# ISM2 Isthmin-2 in Homo sapiens

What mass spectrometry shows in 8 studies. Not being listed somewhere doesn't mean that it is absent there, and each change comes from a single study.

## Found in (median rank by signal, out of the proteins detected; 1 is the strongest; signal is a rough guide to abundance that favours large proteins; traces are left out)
• amniotic fluid | no. 220 of 1700 (2 studies, 210 to 240)
• BeWo b30 cells | no. 2200 of 3400 (1 study)

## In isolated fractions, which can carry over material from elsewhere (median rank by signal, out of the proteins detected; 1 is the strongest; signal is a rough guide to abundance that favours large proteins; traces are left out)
• JEG-3 cells, extracellular vesicles | no. 90 of 1600 (1 study)
• JEG-3 cells, extracellular vesicles (Homo sapiens with Zika virus) | no. 95 of 1600 (1 study)
• amniotic fluid, depleted of abundant proteins (Homo sapiens with Human cytomegalovirus) | no. 180 of 960 (1 study)
• SW480 cells, culture medium | no. 530 of 2200 (1 study)

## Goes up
• 3D bioreactor vs 2D plate culture, supermeres [conditioned medium of human DiFi colorectal cancer cells]: quantified only in Supermere 3D (n=3)
• CKD stage 3 vs healthy controls [urine of adult people]: 5.4× (n=6)

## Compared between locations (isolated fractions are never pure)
• supermeres vs extracellular vesicle pellet, 3D culture [conditioned medium of human DiFi colorectal cancer cells]: 7.2× higher (n=3)